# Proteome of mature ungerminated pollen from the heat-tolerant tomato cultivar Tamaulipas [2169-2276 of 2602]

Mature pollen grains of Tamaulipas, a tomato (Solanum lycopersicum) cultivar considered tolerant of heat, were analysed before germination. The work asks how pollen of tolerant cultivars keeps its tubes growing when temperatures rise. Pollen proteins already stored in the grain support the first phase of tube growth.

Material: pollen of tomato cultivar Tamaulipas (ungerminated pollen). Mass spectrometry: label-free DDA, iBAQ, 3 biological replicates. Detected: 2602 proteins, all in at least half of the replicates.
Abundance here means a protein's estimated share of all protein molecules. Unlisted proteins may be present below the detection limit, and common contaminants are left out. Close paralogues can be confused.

{"Rank": 2169, "Gene or accession": "M569_09041", "Name": "Solyc08g083300.4.1 Ubiquitin carboxyl-terminal hydrolase (AHRD V3.3 *** S8CLS5_9LAMI)", "Organism": "Genlisea aurea", "Share (ppm)": 7.7}
{"Rank": 2170, "Gene or accession": "TWD40-2", "Name": "Solyc01g102510.4.1 Transducin/WD40 repeat-like superfamily protein (AHRD V3.3 *** F4KIH8_ARATH)", "Organism": "Arabidopsis thaliana", "Share (ppm)": 7.7}
{"Rank": 2171, "Gene or accession": "A0A2U1PQ05", "Name": "Solyc05g055870.3.1 F-box domain, Phloem protein 2-like protein (AHRD V3.3 *** A0A2U1PQ05_ARTAN)", "Organism": "Artemisia annua", "Share (ppm)": 7.6}
{"Rank": 2172, "Gene or accession": "CQW23_30021", "Name": "Solyc02g076720.3.1 Phosphoribosylformylglycinamidine synthase (AHRD V3.3 *** A0A2G2VBS3_CAPBA)", "Organism": "Capsicum baccatum", "Share (ppm)": 7.6}
{"Rank": 2173, "Gene or accession": "GLOINDRAFT_347569", "Name": "Solyc07g041200.3.1 Alpha/beta superfamily hydrolase (AHRD V3.3 *** U9TV27_RHIID)", "Organism": "Rhizophagus irregularis", "Share (ppm)": 7.6}
{"Rank": 2174, "Gene or accession": "Solyc05g018150.3.1proteinphosphatase.1", "Name": "Solyc05g018150.3.1 protein phosphatase.1", "Organism": "", "Share (ppm)": 7.5}
{"Rank": 2175, "Gene or accession": "GLYR2", "Name": "Solyc03g121720.2.1 Glyoxylate reductase 2 (AHRD V3.3 *** A0A1P8AS42_ARATH)", "Organism": "Arabidopsis thaliana", "Share (ppm)": 7.5}
{"Rank": 2176, "Gene or accession": "A0A2G2ZVT8", "Name": "Solyc03g122230.2.1 pollen receptor-like kinase 3 (AHRD V3.3 *** A0A2G2ZVT8_CAPAN)", "Organism": "", "Share (ppm)": 7.5}
{"Rank": 2177, "Gene or accession": "CTI12_AA031420", "Name": "Solyc12g010990.3.1 Nucleotide/sugar transporter family protein (AHRD V3.3 *** A0A2U1QA65_ARTAN)", "Organism": "Artemisia annua", "Share (ppm)": 7.5}
{"Rank": 2178, "Gene or accession": "LOC108998875", "Name": "Solyc04g008640.3.1 conserved oligomeric Golgi complex subunit 3 (AHRD V3.3 *** A0A2I4FHP6_9ROSI)", "Organism": "Juglans regia", "Share (ppm)": 7.5}
{"Rank": 2179, "Gene or accession": "A0A2G3C2M7", "Name": "Solyc07g065030.3.1 Syntaxin (AHRD V3.3 *** A0A2G3C2M7_CAPCH)", "Organism": "", "Share (ppm)": 7.5}
{"Rank": 2180, "Gene or accession": "Solyc03g097180.3.1plasmaprotein(AHRDV3.3", "Name": "Solyc03g097180.3.1 plasma protein (AHRD V3.3 *** AT1G65020.1)", "Organism": "", "Share (ppm)": 7.5}
{"Rank": 2181, "Gene or accession": "CQW23_17984", "Name": "Solyc07g064810.3.1 Imidazole glycerol phosphate synthase hisHF (AHRD V3.3 *** A0A2G2WFL7_CAPBA)", "Organism": "Capsicum baccatum", "Share (ppm)": 7.4}
{"Rank": 2182, "Gene or accession": "A0A2G3CWQ2", "Name": "Solyc03g007610.4.1 DnaJ protein ERDJ2A (AHRD V3.3 *** A0A2G3CWQ2_CAPCH)", "Organism": "", "Share (ppm)": 7.4}
{"Rank": 2183, "Gene or accession": "At3g19740", "Name": "Solyc02g014350.4.1 P-loop containing nucleoside triphosphate hydrolases superfamily protein (AHRD V3.3 *** F4JCC9_ARATH)", "Organism": "Arabidopsis thaliana", "Share (ppm)": 7.4}
{"Rank": 2184, "Gene or accession": "At5g12950", "Name": "Solyc12g100120.2.1 Proline-tRNA ligase (DUF1680) (AHRD V3.3 *** Q9LXU4_ARATH)", "Organism": "Arabidopsis thaliana", "Share (ppm)": 7.4}
{"Rank": 2185, "Gene or accession": "CQW23_29746", "Name": "Solyc10g007420.4.1 TPR repeat-containing thioredoxin TTL2 (AHRD V3.3 *** A0A2G2VCL7_CAPBA)", "Organism": "Capsicum baccatum", "Share (ppm)": 7.4}
{"Rank": 2186, "Gene or accession": "CTI12_AA101520", "Name": "Solyc02g078980.3.1 TatD related DNase (AHRD V3.3 *** A0A2U1PXB2_ARTAN)", "Organism": "Artemisia annua", "Share (ppm)": 7.4}
{"Rank": 2187, "Gene or accession": "T459_21456", "Name": "Solyc08g065490.3.1 Serine hydroxymethyltransferase (AHRD V3.3 *** A0A1U8DRR7_CAPAN)", "Organism": "Capsicum annuum", "Share (ppm)": 7.4}
{"Rank": 2188, "Gene or accession": "NINV10", "Name": "Solyc01g100810.3.1 Neutral/alkaline invertase (AHRD V3.3 *** V5N4X0_MANES)", "Organism": "Manihot esculenta", "Share (ppm)": 7.3}
{"Rank": 2189, "Gene or accession": "CQW23_04950", "Name": "Solyc02g083560.3.1 Vacuolar protein sorting-associated protein 35 (AHRD V3.3 *** A0A2G2XG54_CAPBA)", "Organism": "Capsicum baccatum", "Share (ppm)": 7.3}
{"Rank": 2190, "Gene or accession": "CQW23_24178", "Name": "Solyc04g082790.5.1 DEAD-box ATP-dependent RNA helicase 38 (AHRD V3.11 *** tr", "Organism": "Capsicum baccatum", "Share (ppm)": 7.3}
{"Rank": 2191, "Gene or accession": "Solyc07g062090.3.1calcium/calcium/calmod", "Name": "Solyc07g062090.3.1 calcium/calcium/calmodulin-dependent Serine/Threonine-kinase (AHRD V3.3 *** AT2G47010.2)", "Organism": "", "Share (ppm)": 7.3}
{"Rank": 2192, "Gene or accession": "CTI12_AA159790", "Name": "Solyc10g005620.3.1 FAD/NAD(P)-binding oxidoreductase family protein (AHRD V3.3 *** A0A2U1PF28_ARTAN)", "Organism": "Artemisia annua", "Share (ppm)": 7.3}
{"Rank": 2193, "Gene or accession": "CFOL_v3_35014", "Name": "Solyc05g009240.3.1 DUF639 domain-containing protein (AHRD V3.3 *** A0A1Q3DGQ0_CEPFO)", "Organism": "Cephalotus follicularis", "Share (ppm)": 7.3}
{"Rank": 2194, "Gene or accession": "CQW23_14845", "Name": "Solyc06g065170.4.1 Vacuolar protein-sorting-associated protein 11-like protein (AHRD V3.3 *** A0A2G2WKC4_CAPBA)", "Organism": "Capsicum baccatum", "Share (ppm)": 7.3}
{"Rank": 2195, "Gene or accession": "Solyc10g084750.1.1TRM32-likeprotein(DUF3", "Name": "Solyc10g084750.1.1 TRM32-like protein (DUF3741) (AHRD V3.3 *** AT5G02390.3)", "Organism": "", "Share (ppm)": 7.2}
{"Rank": 2196, "Gene or accession": "Q8LDF7", "Name": "Solyc05g056540.4.1 Alcohol dehydrogenase-like protein (AHRD V3.3 *** Q8LDF7_ARATH)", "Organism": "Arabidopsis thaliana", "Share (ppm)": 7.2}
{"Rank": 2197, "Gene or accession": "T459_25360", "Name": "Solyc04g005850.1.1 Exocyst complex component EXO84A (AHRD V3.3 *** A0A2G2YKH9_CAPAN)", "Organism": "Capsicum annuum", "Share (ppm)": 7.1}
{"Rank": 2198, "Gene or accession": "CTI12_AA148900", "Name": "Solyc06g051380.3.1 Transducin family protein / WD-40 repeat family protein (AHRD V3.3 *** A0A2U1PI35_ARTAN)", "Organism": "Artemisia annua", "Share (ppm)": 7.1}
{"Rank": 2199, "Gene or accession": "MA16_Dca024802", "Name": "Solyc05g007810.3.1 KH domain-containing protein (AHRD V3.3 *** A0A2I0VIG3_9ASPA)", "Organism": "Dendrobium catenatum", "Share (ppm)": 7.1}
{"Rank": 2200, "Gene or accession": "A0A2G3CKP2", "Name": "Solyc03g032070.3.1 RuvB-like helicase (AHRD V3.3 *** A0A2G3CKP2_CAPCH)", "Organism": "", "Share (ppm)": 7.1}
{"Rank": 2201, "Gene or accession": "Solyc11g008400.2.1SLF-interactingSK.1", "Name": "Solyc11g008400.2.1 SLF-interacting SK.1", "Organism": "", "Share (ppm)": 7.1}
{"Rank": 2202, "Gene or accession": "A0A1U8GS48", "Name": "Solyc08g074410.5.1 Tryptophan--tRNA ligase, cytoplasmic (AHRD V3.11 *** tr", "Organism": "Capsicum annuum", "Share (ppm)": 7.1}
{"Rank": 2203, "Gene or accession": "A0A2G3CP16", "Name": "Solyc04g076320.5.1 Argininosuccinate lyase (AHRD V3.11 *** tr", "Organism": "", "Share (ppm)": 7.1}
{"Rank": 2204, "Gene or accession": "A0A2G3DAS5", "Name": "Solyc08g081820.5.1 Cation/H(+) antiporter 19 (AHRD V3.11 *** tr", "Organism": "", "Share (ppm)": 7}
{"Rank": 2205, "Gene or accession": "A0A2K3MSF9", "Name": "Solyc06g082490.4.1 Alpha-1,3-mannosyltransferase ALG2 (AHRD V3.3 *** A0A2K3MSF9_TRIPR)", "Organism": "Trifolium pratense", "Share (ppm)": 7}
{"Rank": 2206, "Gene or accession": "Solyc05g056350.3.1cleftlipandpalatetrans", "Name": "Solyc05g056350.3.1 cleft lip and palate transmembrane protein.1", "Organism": "", "Share (ppm)": 7}
{"Rank": 2207, "Gene or accession": "T459_34105", "Name": "Solyc01g099690.3.1 ATP-dependent Clp protease proteolytic subunit (AHRD V3.3 *** A0A1U8E4F5_CAPAN)", "Organism": "Capsicum annuum", "Share (ppm)": 7}
{"Rank": 2208, "Gene or accession": "Solyc03g115460.3.1transmembraneprotein(A", "Name": "Solyc03g115460.3.1 transmembrane protein (AHRD V3.3 *** AT3G12650.1)", "Organism": "", "Share (ppm)": 7}
{"Rank": 2209, "Gene or accession": "A0A2G3BLH8", "Name": "Solyc09g031600.2.1 Sorting nexin 2A (AHRD V3.3 *** A0A2G3BLH8_CAPCH)", "Organism": "", "Share (ppm)": 7}
{"Rank": 2210, "Gene or accession": "ISTL1", "Name": "Solyc04g072560.3.1 Regulator of Vps4 activity in the MVB pathway protein (AHRD V3.3 *-* F4HUX0_ARATH)", "Organism": "Arabidopsis thaliana", "Share (ppm)": 7}
{"Rank": 2211, "Gene or accession": "CQW23_15716", "Name": "Solyc06g083830.4.1 Casein kinase I isoform epsilon (AHRD V3.3 *** A0A2G2WMU9_CAPBA)", "Organism": "Capsicum baccatum", "Share (ppm)": 7}
{"Rank": 2212, "Gene or accession": "Solyc11g012020.2.1EHdomain-containingpro", "Name": "Solyc11g012020.2.1 EH domain-containing protein.1", "Organism": "", "Share (ppm)": 6.9}
{"Rank": 2213, "Gene or accession": "BVC80_9065g84", "Name": "Solyc04g049630.3.1 Peptidase S9 (AHRD V3.3 *** A0A200PNL2_9MAGN)", "Organism": "Macleaya cordata", "Share (ppm)": 6.9}
{"Rank": 2214, "Gene or accession": "T459_22143", "Name": "Solyc01g096990.5.1 Vacuolar protein sorting-associated protein 9A (AHRD V3.11 *** tr", "Organism": "Capsicum annuum", "Share (ppm)": 6.9}
{"Rank": 2215, "Gene or accession": "T459_32465", "Name": "Solyc01g103440.3.1 Phosphoribosylamine--glycine ligase (AHRD V3.3 *** A0A2G2Y1L3_CAPAN)", "Organism": "Capsicum annuum", "Share (ppm)": 6.8}
{"Rank": 2216, "Gene or accession": "HTR12A", "Name": "Solyc01g095650.4.1 Histone H3 (AHRD V3.3 *** A1BPL5_ARAHH)", "Organism": "Arabidopsis halleri", "Share (ppm)": 6.8}
{"Rank": 2217, "Gene or accession": "A0A2G2YMA3", "Name": "Solyc10g160380.1.1 Phosphatidate phosphatase PAH2 (AHRD V3.11 *** tr", "Organism": "Capsicum annuum", "Share (ppm)": 6.8}
{"Rank": 2218, "Gene or accession": "CQW23_15304", "Name": "Solyc06g069130.4.1 Kinesin-like protein (AHRD V3.3 *** A0A2G2WLN7_CAPBA)", "Organism": "Capsicum baccatum", "Share (ppm)": 6.8}
{"Rank": 2219, "Gene or accession": "CPK1", "Name": "Solyc10g076900.3.1 Calcium-dependent protein kinase (AHRD V3.3 *** B8QUH1_GOSHI)", "Organism": "Gossypium hirsutum", "Share (ppm)": 6.8}
{"Rank": 2220, "Gene or accession": "CTI12_AA326330", "Name": "Solyc01g091640.3.1 S-adenosyl-L-methionine-dependent methyltransferases superfamily protein (AHRD V3.3 *** A0A2U1MZF9_ARTAN)", "Organism": "Artemisia annua", "Share (ppm)": 6.7}
{"Rank": 2221, "Gene or accession": "CTI12_AA329470", "Name": "Solyc02g090570.4.1 Transducin/WD40 repeat-like superfamily protein (AHRD V3.3 *** A0A2U1MYP5_ARTAN)", "Organism": "Artemisia annua", "Share (ppm)": 6.7}
{"Rank": 2222, "Gene or accession": "DM860_010379", "Name": "Solyc09g008510.1.1 Glycosyltransferase (AHRD V3.3 *** A0A328E5E5_9ASTE)", "Organism": "Cuscuta australis", "Share (ppm)": 6.7}
{"Rank": 2223, "Gene or accession": "CTI12_AA388620", "Name": "Solyc12g010230.2.1 Calcineurin-like metallo-phosphoesterase superfamily protein (AHRD V3.3 *** A0A2U1LQM8_ARTAN)", "Organism": "Artemisia annua", "Share (ppm)": 6.7}
{"Rank": 2224, "Gene or accession": "T459_22018", "Name": "Solyc01g096060.4.1 Exportin-2 (AHRD V3.3 *** A0A2G2YYL9_CAPAN)", "Organism": "Capsicum annuum", "Share (ppm)": 6.7}
{"Rank": 2225, "Gene or accession": "A0A2G3DH37", "Name": "Solyc01g068240.3.1 Ubiquitin carboxyl-terminal hydrolase 24 (AHRD V3.3 *** A0A2G3DH37_CAPCH)", "Organism": "", "Share (ppm)": 6.7}
{"Rank": 2226, "Gene or accession": "CTI12_AA516560", "Name": "Solyc03g115740.2.1 Galactosyl transferase GMA12/MNN10 family protein (AHRD V3.3 *** A0A2U1L978_ARTAN)", "Organism": "Artemisia annua", "Share (ppm)": 6.7}
{"Rank": 2227, "Gene or accession": "A0A2G3B798", "Name": "Solyc03g116370.3.1 Microtubule-associated protein RP/EB family member 1C (AHRD V3.3 *** A0A2G3B798_CAPCH)", "Organism": "", "Share (ppm)": 6.7}
{"Rank": 2228, "Gene or accession": "A0A2G2ZN43", "Name": "Solyc11g020300.2.1 Protein TIC 40, chloroplastic (AHRD V3.3 *** A0A2G2ZN43_CAPAN)", "Organism": "Capsicum annuum", "Share (ppm)": 6.6}
{"Rank": 2229, "Gene or accession": "A0A1Y1HY98", "Name": "Solyc09g097980.5.1 NAD(P)-linked oxidoreductase, aldo/keto reductase family protein (AHRD V3.11 *** tr", "Organism": "Klebsormidium nitens", "Share (ppm)": 6.6}
{"Rank": 2230, "Gene or accession": "CQW23_20063", "Name": "Solyc01g098230.3.1 Mitochondrial import inner membrane translocase subunit TIM44-2 (AHRD V3.3 *** A0A2G2W7N1_CAPBA)", "Organism": "Capsicum baccatum", "Share (ppm)": 6.6}
{"Rank": 2231, "Gene or accession": "T459_12319", "Name": "Solyc04g064820.3.1 Vacuolar protein sorting-associated protein 45-like protein (AHRD V3.3 *** A0A1U8GE37_CAPAN)", "Organism": "Capsicum annuum", "Share (ppm)": 6.6}
{"Rank": 2232, "Gene or accession": "Solyc04g081400.3.1plastidichexokinase", "Name": "Solyc04g081400.3.1 plastidic hexokinase", "Organism": "", "Share (ppm)": 6.5}
{"Rank": 2233, "Gene or accession": "T459_13980", "Name": "Solyc04g049710.3.1 Protein TONNEAU 1b (AHRD V3.3 *** A0A1U8GVY3_CAPAN)", "Organism": "Capsicum annuum", "Share (ppm)": 6.5}
{"Rank": 2234, "Gene or accession": "catch B", "Name": "Solyc02g069090.4.1 Cathepsin B-like cysteine proteinase (AHRD V3.11 *** tr", "Organism": "Nicotiana rustica", "Share (ppm)": 6.5}
{"Rank": 2235, "Gene or accession": "A0A200QFJ7", "Name": "Solyc05g054130.5.1 Mo25-like (AHRD V3.11 *** tr", "Organism": "Macleaya cordata", "Share (ppm)": 6.5}
{"Rank": 2236, "Gene or accession": "A0A1U8EDZ1", "Name": "Solyc01g090690.5.1 Elongation factor G, mitochondrial (AHRD V3.11 *** tr", "Organism": "Capsicum annuum", "Share (ppm)": 6.5}
{"Rank": 2237, "Gene or accession": "CTI12_AA265140", "Name": "Solyc02g088490.3.1 Saccharopine dehydrogenase (AHRD V3.3 *** A0A2U1NI14_ARTAN)", "Organism": "Artemisia annua", "Share (ppm)": 6.5}
{"Rank": 2238, "Gene or accession": "T459_07152", "Name": "Solyc02g094090.5.1 Vacuolar protein sorting-associated protein 52 A (AHRD V3.11 *** tr", "Organism": "Capsicum annuum", "Share (ppm)": 6.5}
{"Rank": 2239, "Gene or accession": "CQW23_26029", "Name": "Solyc05g013440.3.1 Amine oxidase (AHRD V3.3 *** A0A2G2VMP6_CAPBA)", "Organism": "Capsicum baccatum", "Share (ppm)": 6.5}
{"Rank": 2240, "Gene or accession": "CTI12_AA031200", "Name": "Solyc12g097070.3.1 BLISTER (AHRD V3.3 *** A0A2U1QGX3_ARTAN)", "Organism": "Artemisia annua", "Share (ppm)": 6.5}
{"Rank": 2241, "Gene or accession": "L195_g011155", "Name": "Solyc01g067500.3.1 Serine/threonine protein phosphatase 2A regulatory subunit B subunit gamma-like protein (AHRD V3.3 *** A0A2K3PGU2_TRIPR)", "Organism": "Trifolium pratense", "Share (ppm)": 6.5}
{"Rank": 2242, "Gene or accession": "T459_21787", "Name": "Solyc05g049950.3.1 Small nuclear ribonucleoprotein-associated protein (AHRD V3.3 *-* A0A2G2YXL6_CAPAN)", "Organism": "Capsicum annuum", "Share (ppm)": 6.4}
{"Rank": 2243, "Gene or accession": "KFL_000050340", "Name": "Solyc08g074270.4.1 Photolyase/cryptochrome dash (AHRD V3.3 *** A0A1Y1HMX6_KLENI)", "Organism": "Klebsormidium nitens", "Share (ppm)": 6.4}
{"Rank": 2244, "Gene or accession": "CQW23_01114", "Name": "Solyc08g069060.4.1 Hexosyltransferase (AHRD V3.3 *** A0A2G2XN19_CAPBA)", "Organism": "Capsicum baccatum", "Share (ppm)": 6.4}
{"Rank": 2245, "Gene or accession": "T459_10345", "Name": "Solyc03g114810.3.1 Hexosyltransferase (AHRD V3.3 *** A0A2G3A1X0_CAPAN)", "Organism": "Capsicum annuum", "Share (ppm)": 6.4}
{"Rank": 2246, "Gene or accession": "A0A2G3BY91", "Name": "Solyc07g008490.4.1 RNA-binding KH domain-containing protein PEPPER (AHRD V3.3 *** A0A2G3BY91_CAPCH)", "Organism": "", "Share (ppm)": 6.4}
{"Rank": 2247, "Gene or accession": "Q5XPX5", "Name": "Solyc04g071260.3.1 Actin (AHRD V3.3 *** Q5XPX5_SACOF)", "Organism": "Saccharum officinarum", "Share (ppm)": 6.4}
{"Rank": 2248, "Gene or accession": "Solyc09g015530.3.1transmembraneprotein(A", "Name": "Solyc09g015530.3.1 transmembrane protein (AHRD V3.3 *** AT3G51580.1)", "Organism": "", "Share (ppm)": 6.4}
{"Rank": 2249, "Gene or accession": "CTI12_AA010620", "Name": "Solyc08g082290.4.1 Membrane insertase (AHRD V3.3 *** A0A2U1QMK8_ARTAN)", "Organism": "Artemisia annua", "Share (ppm)": 6.3}
{"Rank": 2250, "Gene or accession": "CQW23_11300", "Name": "Solyc03g123570.3.1 1-phosphatidylinositol-3-phosphate 5-kinase FAB1B (AHRD V3.3 *** A0A2G2WPE3_CAPBA)", "Organism": "Capsicum baccatum", "Share (ppm)": 6.3}
{"Rank": 2251, "Gene or accession": "A0A2G3BAA6", "Name": "Solyc11g072520.3.1 Arogenate dehydratase (AHRD V3.3 *** A0A2G3BAA6_CAPCH)", "Organism": "", "Share (ppm)": 6.3}
{"Rank": 2252, "Gene or accession": "BVC80_9071g24", "Name": "Solyc03g118690.4.1 Amidase (AHRD V3.3 *** A0A200PTZ2_9MAGN)", "Organism": "Macleaya cordata", "Share (ppm)": 6.3}
{"Rank": 2253, "Gene or accession": "FAB1A", "Name": "Solyc02g062000.5.1 1-phosphatidylinositol-3-phosphate 5-kinase FAB1A (AHRD V3.11 *** tr", "Organism": "Dendrobium catenatum", "Share (ppm)": 6.3}
{"Rank": 2254, "Gene or accession": "A0A1U8GMC0", "Name": "Solyc12g062250.2.1 Phosphoglucan phosphatase LSF1, chloroplastic (AHRD V3.3 *** A0A1U8GMC0_CAPAN)", "Organism": "Capsicum annuum", "Share (ppm)": 6.3}
{"Rank": 2255, "Gene or accession": "A0A0M9UMR7", "Name": "Solyc10g005590.5.1 Serine/arginine-rich-splicing factor SR45 (AHRD V3.11 *-* tr", "Organism": "Nicotiana attenuata", "Share (ppm)": 6.2}
{"Rank": 2256, "Gene or accession": "A0A2G3CC26", "Name": "Solyc08g078880.3.1 Cation/H(+) antiporter 15 (AHRD V3.3 *** A0A2G3CC26_CAPCH)", "Organism": "", "Share (ppm)": 6.2}
{"Rank": 2257, "Gene or accession": "BVC80_8459g6", "Name": "Solyc08g006880.3.1 ABC transporter (AHRD V3.3 *** A0A200R061_9MAGN)", "Organism": "Macleaya cordata", "Share (ppm)": 6.2}
{"Rank": 2258, "Gene or accession": "T459_34613", "Name": "Solyc01g112210.3.1 Hexosyltransferase (AHRD V3.3 *** A0A2G2XVL2_CAPAN)", "Organism": "Capsicum annuum", "Share (ppm)": 6.2}
{"Rank": 2259, "Gene or accession": "MXK3.20", "Name": "Solyc05g051560.5.1 Mitochondrial substrate carrier family protein (AHRD V3.11 *** tr", "Organism": "Arabidopsis thaliana", "Share (ppm)": 6.1}
{"Rank": 2260, "Gene or accession": "BVC80_1835g446", "Name": "Solyc11g069830.2.1 Arsenical pump ATPase (AHRD V3.3 *** A0A200R5Q6_9MAGN)", "Organism": "Macleaya cordata", "Share (ppm)": 6.1}
{"Rank": 2261, "Gene or accession": "Solyc01g086990.3.1Pre-mRNA-splicingfacto", "Name": "Solyc01g086990.3.1 Pre-mRNA-splicing factor SY.1", "Organism": "", "Share (ppm)": 6.1}
{"Rank": 2262, "Gene or accession": "A0A1U8FJR2", "Name": "Solyc02g070520.3.1 alpha-1,2-Mannosidase (AHRD V3.3 *** A0A1U8FJR2_CAPAN)", "Organism": "Capsicum annuum", "Share (ppm)": 6.1}
{"Rank": 2263, "Gene or accession": "DM860_000166", "Name": "Solyc06g062350.4.1 RuvB-like helicase (AHRD V3.3 *** A0A328CVU0_9ASTE)", "Organism": "Cuscuta australis", "Share (ppm)": 6.1}
{"Rank": 2264, "Gene or accession": "CQW23_26889", "Name": "Solyc11g066770.3.1 AP-2 complex subunit alpha (AHRD V3.3 *** A0A2G2VQ36_CAPBA)", "Organism": "Capsicum baccatum", "Share (ppm)": 6.1}
{"Rank": 2265, "Gene or accession": "B6SXV4", "Name": "Solyc07g019670.4.1 Peroxisomal fatty acid beta-oxidation multifunctional protein (AHRD V3.3 *** B6SXV4_MAIZE)", "Organism": "Zea mays", "Share (ppm)": 6.1}
{"Rank": 2266, "Gene or accession": "BVC80_1543g221", "Name": "Solyc01g079450.3.1 Peptidase S9 (AHRD V3.3 *** A0A200R223_9MAGN)", "Organism": "Macleaya cordata", "Share (ppm)": 6.1}
{"Rank": 2267, "Gene or accession": "A0A2G3B4Z9", "Name": "Solyc12g096290.3.1 Exocyst complex component (AHRD V3.3 *** A0A2G3B4Z9_CAPCH)", "Organism": "", "Share (ppm)": 6.1}
{"Rank": 2268, "Gene or accession": "CQW23_23418", "Name": "Solyc10g008560.3.1 Protein root UVB sensitive 6 (AHRD V3.3 *** A0A2G2VRX7_CAPBA)", "Organism": "Capsicum baccatum", "Share (ppm)": 6.1}
{"Rank": 2269, "Gene or accession": "A0A1U8F078", "Name": "Solyc12g096640.4.1 la-related protein 6B-like (AHRD V3.11 *** tr", "Organism": "", "Share (ppm)": 6}
{"Rank": 2270, "Gene or accession": "A0A172MJV1", "Name": "Solyc02g094320.3.1 Actin (AHRD V3.3 *** A0A172MJV1_PAESU)", "Organism": "Paeonia suffruticosa", "Share (ppm)": 6}
{"Rank": 2271, "Gene or accession": "BVC80_1687g29", "Name": "Solyc03g093990.4.1 Transmembrane protein 135 (AHRD V3.3 *** A0A200RAV7_9MAGN)", "Organism": "Macleaya cordata", "Share (ppm)": 6}
{"Rank": 2272, "Gene or accession": "CTI12_AA340090", "Name": "Solyc01g079410.3.1 Calcium-dependent phosphotriesterase superfamily protein (AHRD V3.3 *** A0A2U1MTE8_ARTAN)", "Organism": "Artemisia annua", "Share (ppm)": 6}
{"Rank": 2273, "Gene or accession": "LOC606305", "Name": "Solyc07g066210.3.1 Chloride channel protein (AHRD V3.3 *** Q9ARC6_SOLLC)", "Organism": "Solanum lycopersicum", "Share (ppm)": 6}
{"Rank": 2274, "Gene or accession": "SWAP70", "Name": "Solyc05g021100.2.1 Pleckstrin homology (PH) domain-containing protein (AHRD V3.3 *** F4IPT2_ARATH)", "Organism": "Arabidopsis thaliana", "Share (ppm)": 6}
{"Rank": 2275, "Gene or accession": "Solyc11g072460.2.1NEDD8-activatingenzyme", "Name": "Solyc11g072460.2.1 NEDD8-activating enzyme .1", "Organism": "", "Share (ppm)": 6}
{"Rank": 2276, "Gene or accession": "CQW23_07019", "Name": "Solyc05g051970.5.1 Alpha-ketoglutarate-dependent dioxygenase alkB-like protein 2 (AHRD V3.11 *** tr", "Organism": "Capsicum baccatum", "Share (ppm)": 6}